# HK2, Hexokinase 2 in Canis lupus

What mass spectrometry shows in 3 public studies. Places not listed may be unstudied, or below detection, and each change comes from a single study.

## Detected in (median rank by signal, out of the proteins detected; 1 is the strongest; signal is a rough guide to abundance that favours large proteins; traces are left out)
- MDCK cells (Canis lupus familiaris with Influenza A virus): rank 720 of 1300 (1 study)
- SI-6 cells (Canis lupus familiaris with Influenza A virus): rank 730 of 1300 (1 study)
- endothelial colony-forming cells: rank 4300 of 7200 (1 study)

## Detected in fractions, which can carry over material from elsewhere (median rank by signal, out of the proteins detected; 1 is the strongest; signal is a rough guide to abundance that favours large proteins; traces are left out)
- distal colon, mucus: rank 240 of 3600 (1 study)
- proximal colon, mucus: rank 250 of 3200 (1 study)
- cecum, mucus: rank 350 of 2700 (1 study)
- ileum, mucus: rank 380 of 3100 (1 study)

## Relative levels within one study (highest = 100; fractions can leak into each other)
- distal colon mucus 100, proximal colon mucus 98, cecum mucus 57, ileum mucus 53, down to duodenum mucus 1